**Pseudomonas putida nspC – Carboxynorspermidine/carboxyspermidine decarboxylase [Q88IS0]**

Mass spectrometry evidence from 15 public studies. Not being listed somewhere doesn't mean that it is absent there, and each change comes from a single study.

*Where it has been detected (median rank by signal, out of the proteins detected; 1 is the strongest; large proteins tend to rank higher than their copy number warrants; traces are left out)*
- cultured cells  #650 of 2000 (14 studies, middle half 470 to 780)

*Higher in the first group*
- membrane-enriched fraction of cultured Pseudomonas putida BIRD-1 ΔaepXVW mutant cells; 2-aminoethylphosphonate as sole phosphorus source vs low phosphate: 18× (n=3)

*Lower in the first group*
- Pseudomonas putida KT2440 wild-type strain cultures; acetate vs glucose as carbon source: 1.8× (n=3)
- Pseudomonas putida KT2440 CRISPRi strains engineered for isoprenol production; CRISPRi PP_0751+PP_0815+PP_4189 vs control strain: 1.7× (n=3)
- Pseudomonas putida KT2440 CRISPRi strains engineered for isoprenol production; CRISPRi PP_0751+PP_4191 vs control strain: 1.6× (n=3)
- Pseudomonas putida KT2440 CRISPRi strains engineered for isoprenol production; CRISPRi PP_0751+PP_4192 vs control strain: 2.2× (n=3)
- Pseudomonas putida KT2440 CRISPRi strains engineered for isoprenol production; CRISPRi PP_0813+PP_0814+PP_0815 vs control strain: 1.6× (n=3)